Sus scrofa ubiquitin-conjugating enzyme E2 K (NP_001072139.1)

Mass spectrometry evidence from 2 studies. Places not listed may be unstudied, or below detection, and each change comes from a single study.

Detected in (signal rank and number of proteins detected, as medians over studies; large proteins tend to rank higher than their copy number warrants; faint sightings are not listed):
  muscle satellite cells; no. 1100 of 2700 (1 study)
  skeletal muscle (upper arm); no. 980 of 1600 (1 study)
  skeletal muscle (thigh); no. 1100 of 1700 (1 study)
  skeletal muscle; no. 1400 of 2100 (1 study)